Title: Burkholderia cenocepacia pBCA090 (Integrase) [B4EQM5]

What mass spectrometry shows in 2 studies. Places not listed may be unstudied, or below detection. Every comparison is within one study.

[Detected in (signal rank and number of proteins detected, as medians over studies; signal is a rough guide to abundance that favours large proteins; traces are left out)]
cultured cells	#1100 of 3200 (2 studies, 790 to 1400)

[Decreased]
Burkholderia cenocepacia K56-2 whole cells grown in LB; OGC deletion vs wild type: 1.8× (n=5)
Burkholderia cenocepacia K56-2 whole cells grown in LB; pglL and OGC double deletion vs wild type: 1.6× (n=5)